**Clcn1, Chloride channel protein 1, Mus musculus**

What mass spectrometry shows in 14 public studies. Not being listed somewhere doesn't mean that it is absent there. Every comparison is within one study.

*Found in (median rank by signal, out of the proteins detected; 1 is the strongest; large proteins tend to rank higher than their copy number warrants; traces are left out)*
  gastrocnemius muscle; #1400 of 3800 (4 studies, 1100 to 2400)
  quadriceps muscle; #1700 of 4200 (2 studies, 1100 to 2300)
  skeletal muscle; #2200 of 3800 (5 studies, 1700 to 2900)
  tibialis anterior muscle; #2100 of 3000 (1 study)

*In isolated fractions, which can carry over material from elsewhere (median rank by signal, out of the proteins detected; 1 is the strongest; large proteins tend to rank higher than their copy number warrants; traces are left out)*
  gastrocnemius muscle, soluble fraction; #790 of 4300 (1 study)

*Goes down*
  gastrocnemius muscle of adult male mice; COX10 knockout vs wild type: 2.9x (n=3)
  tibialis anterior skeletal muscle of adult mice; p300/CBP double knockout (day 5) vs wild type: 1.5x (n=3)
  skeletal muscle of C57BL/6N mice; CAG-TFAM overexpression vs control: 3.1x (n=4)

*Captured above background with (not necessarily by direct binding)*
  streptavidin pull-downs from sternocleidomastoid muscle of biotin-injected mice; neurofascin-155-TurboID proximity labelling vs no-TurboID control: quantified only in Nfasc-TurboID (n=2)